# Small ribosomal subunit protein eS27 (RPS27), Bos taurus

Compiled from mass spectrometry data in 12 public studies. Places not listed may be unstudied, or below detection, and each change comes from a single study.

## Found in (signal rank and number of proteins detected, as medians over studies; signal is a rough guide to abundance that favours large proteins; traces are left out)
- granulosa cells — rank 410 of 4100 (1 study)
- oocytes — rank 320 of 560 (1 study)
- testis — rank 960 of 4400 (1 study)
- myoblasts — rank 1000 of 4800 (1 study)
- blastocyst — rank 730 of 2200 (2 studies, 700 to 750)
- endometrial epithelial cells — rank 790 of 1700 (1 study)
- corpus luteum — rank 890 of 1700 (1 study)
- rumen epithelium — rank 1400 of 3000 (1 study)
- kidney — rank 2500 of 5200 (1 study)
- arcuate nucleus — rank 2400 of 4300 (1 study)

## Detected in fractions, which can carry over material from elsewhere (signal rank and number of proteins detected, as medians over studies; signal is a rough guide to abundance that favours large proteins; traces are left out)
- heart, mitochondria — rank 590 of 3500 (1 study)

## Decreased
- estrous cycle day 8-12 vs day 5-7, in corpus luteum of German Fleckvieh dairy cows: 2.4× (n=8)
- conventional differentiation medium vs undifferentiated myoblasts in myoblast medium, in primary bovine myoblast lines derived from skeletal muscle and expanded in culture: 1.5× (n=2)